== Rab28, Ras-related protein Rab-28, Rattus norvegicus ==

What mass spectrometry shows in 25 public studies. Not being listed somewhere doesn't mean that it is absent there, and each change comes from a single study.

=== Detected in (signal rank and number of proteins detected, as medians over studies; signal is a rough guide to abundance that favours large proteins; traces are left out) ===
- lateral septum	no. 1400 of 3800 (1 study)
- spermatocytes	no. 2000 of 4300 (1 study)
- testis	no. 1800 of 2900 (3 studies, 1800 to 2800)
- nucleus accumbens	no. 2600 of 4600 (1 study)
- frontal cortex	no. 3000 of 5800 (2 studies, 2600 to 3300)
- cerebellum molecular layer	no. 2900 of 5100 (1 study)
- cerebellar white matter	no. 2900 of 4900 (1 study)
- spinal cord	no. 3100 of 5700 (2 studies, 1800 to 4400)
- cerebral cortex	no. 2600 of 3900 (1 study)
- neurointermediate lobe of pituitary	no. 3600 of 7300 (2 studies, 3200 to 4000)
- trigeminal ganglion	no. 3100 of 4800 (1 study)
- spermatids	no. 2900 of 4200 (1 study)
- cardiomyocytes	no. 3400 of 5500 (1 study)
- kidney tubules	no. 3600 of 5900 (1 study)
- right atrium	no. 3700 of 5700 (1 study)
- left atrium	no. 3700 of 5600 (1 study)
- kidney	no. 4400 of 7600 (2 studies, 3500 to 5400)
- INS-1E cells	no. 5100 of 10000 (1 study)
- hippocampus	no. 4600 of 8000 (3 studies, 3900 to 5400)
- heart primordium	no. 4400 of 7200 (1 study)
- primitive heart tube	no. 4900 of 7100 (1 study)

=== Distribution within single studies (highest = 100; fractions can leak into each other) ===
- fractions of INS-1E cells: cytoplasm 100, whole 39, membranes 8, nucleus 7

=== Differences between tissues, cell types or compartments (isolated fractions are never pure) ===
- cytoplasm vs total lysate — Rattus norvegicus INS-1E cells — 2× higher (n=3)
- membrane fraction vs total lysate — Rattus norvegicus INS-1E cells — 5.8× lower (n=3)
- nucleus vs total lysate — Rattus norvegicus INS-1E cells — 5.7× lower (n=3)
- testis vs kidney — Rattus norvegicus — 5.9× higher (n=4)